# Slf1, SMC5-SMC6 complex localization factor protein 1, Mus musculus

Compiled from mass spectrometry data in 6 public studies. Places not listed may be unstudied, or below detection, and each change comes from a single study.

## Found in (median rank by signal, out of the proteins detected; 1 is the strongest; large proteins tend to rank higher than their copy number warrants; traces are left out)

  urine  #610 of 2000 (1 study)
  somites  #5100 of 7500 (1 study)

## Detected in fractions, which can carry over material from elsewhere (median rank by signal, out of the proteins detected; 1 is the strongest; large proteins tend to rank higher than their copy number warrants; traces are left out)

  embryonic stem cells, chromatin  #780 of 7900 (1 study)

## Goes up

  CD8+ T cells from wild-type mice; CD3/CD28 stimulation for 48 h vs not stimulated, Foxk1 knockout: quantified only in KO 48 h (n=4)

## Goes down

  mouse embryonic fibroblasts with wild-type eIF2α (S/S); 200 nM halofuginone (5 h) vs untreated, in eIF2α S/S cells: 1.7-fold (n=2)
  mouse embryonic fibroblasts with non-phosphorylatable eIF2α (S51A, A/A); 200 nM halofuginone (5 h) vs untreated, in eIF2α A/A cells: 1.5-fold (n=2)

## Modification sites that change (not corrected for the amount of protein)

  S159 phosphorylation (Q8R3P9): mouse Ba/F3 pro-B cells expressing JAK2; EPO vs untreated, wild-type JAK2: 2-fold higher (n=4)